WD repeat-containing protein wdr-5.1 (wdr-5.1), Caenorhabditis elegans

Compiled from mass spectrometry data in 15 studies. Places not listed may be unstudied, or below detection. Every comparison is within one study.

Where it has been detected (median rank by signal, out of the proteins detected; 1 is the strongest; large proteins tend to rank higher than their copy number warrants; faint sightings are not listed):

- whole organism — rank 2200 of 5100 (3 studies, 1100 to 3100)
- L4 larva — rank 2400 of 6000 (1 study)
- whole animal — rank 2400 of 5000 (3 studies, 1800 to 2900)
- whole body — rank 2700 of 5100 (5 studies, 1900 to 3100)
- young adult — rank 3200 of 5200 (2 studies, 2900 to 3500)

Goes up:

- day 6 vs day 0, wild type — insoluble protein aggregates from Caenorhabditis elegans — 1.9-fold (n=3)
- ufd-3 mutant vs wild type — whole Caenorhabditis elegans worms — 1.8-fold (n=3)
- day 5 vs day 1 of adulthood, wild type — whole adult C. elegans worms — 2.1-fold (n=4)
- day 15 vs day 1 of adulthood, wild type — whole adult C. elegans worms — 1.7-fold (n=4)
- adult day 12 vs adult day 2, both control RNAi — whole adult Caenorhabditis elegans worms fed E. coli HT115 — 1.5-fold (n=5)